# tRNA pseudouridine(38/39) synthase (Pus3), Mus musculus

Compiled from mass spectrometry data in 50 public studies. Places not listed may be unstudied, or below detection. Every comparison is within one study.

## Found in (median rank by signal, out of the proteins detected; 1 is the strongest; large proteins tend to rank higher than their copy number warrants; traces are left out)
ML-1 cells; rank 1200 of 7000 (1 study)
somites; rank 1700 of 7500 (1 study)
anterior presomitic mesoderm; rank 2100 of 7500 (1 study)
B cells; rank 2100 of 7500 (1 study)
posterior presomitic mesoderm; rank 2400 of 7400 (1 study)
activated CD4+ T cells; rank 2400 of 4600 (2 studies, 2200 to 2700)
naive CD4+ T cells; rank 2300 of 4200 (2 studies, 2200 to 2500)
immortalized macrophages; rank 2900 of 4900 (1 study)
spleen; rank 3900 of 8600 (2 studies, 2300 to 5400)
B16-F10 cells; rank 3800 of 7400 (1 study)
pancreas; rank 4000 of 7900 (1 study)
activated B cells; rank 4000 of 7800 (2 studies, 3800 to 4100)
CD8+ T cells; rank 3800 of 7000 (8 studies, middle half 3300 to 4400)
Th2 cells; rank 3900 of 7200 (2 studies, 3400 to 4400)
embryonic stem cells; rank 4100 of 7200 (2 studies, 3300 to 4900)
blood progenitor cells; rank 4500 of 8300 (1 study)
NSC-34 cells; rank 3900 of 6300 (1 study)
lymph node T cells; rank 4200 of 7000 (1 study)
neural progenitor cells; rank 4000 of 6300 (1 study)
thymus; rank 4600 of 7900 (2 studies)
T cells; rank 4200 of 6500 (2 studies, 3900 to 4500)
IMG microglial cells; rank 4600 of 7700 (2 studies, 4300 to 5000)
N9 microglia; rank 4200 of 6300 (1 study)
muscle stem cells; rank 4500 of 6900 (1 study)
CD4+ T cells; rank 4700 of 7200 (4 studies, 3300 to 4900)
immortalized bone marrow-derived macrophages; rank 4400 of 6300 (1 study)
cytotoxic T cells; rank 4500 of 6700 (2 studies, 4500 to 4600)
neuroblastoma tumor; rank 5300 of 8200 (2 studies, 3700 to 6900)
embryonic fibroblasts; rank 5500 of 8400 (2 studies, 5300 to 5700)

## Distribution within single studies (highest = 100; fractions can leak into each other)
fractions of neural stem cells: cytosol 100, whole 56
fractions of 4T1 cells: large extracellular vesicles 100, 2800 g pellet 88, blebbisomes 39, motile vesicles 38, down to small extracellular vesicles 37

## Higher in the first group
72 h vs 0 h [mouse embryonic stem cell-derived gastruloids]: quantified only in 72 h (n=3)

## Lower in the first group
anti-CD40 (40 h) vs naive [B cells purified from lymph nodes of adult C57BL/6 mice]: 2.1-fold (n=3)
anti-IgM (40 h) vs naive [B cells purified from lymph nodes of adult C57BL/6 mice]: 1.9-fold (n=3)
CYLD-deficient vs wild-type, day 3 of reprogramming [mouse embryonic fibroblasts and early iPSC colonies during reprogramming with Yamanaka factors]: 3-fold (n=3)
CYLD-deficient vs wild-type, day 4 of reprogramming [mouse embryonic fibroblasts and early iPSC colonies during reprogramming with Yamanaka factors]: 2.3-fold (n=3)
24 h of epiblast-like cell induction vs untreated [mouse embryonic stem cells (E14TG2a) differentiated towards epiblast-like cells]: 1.6-fold (n=4)

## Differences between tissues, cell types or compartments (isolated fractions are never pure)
MoVes vs large EVs [extracellular vesicles from mouse 4T1 breast cancer cells]: 2.9-fold lower (n=3)
nucleus vs whole cell input [mouse neural stem cells]: quantified only in whole cell input (n=4)
nucleus vs cytosol [mouse neural stem cells]: quantified only in cytosol (n=4)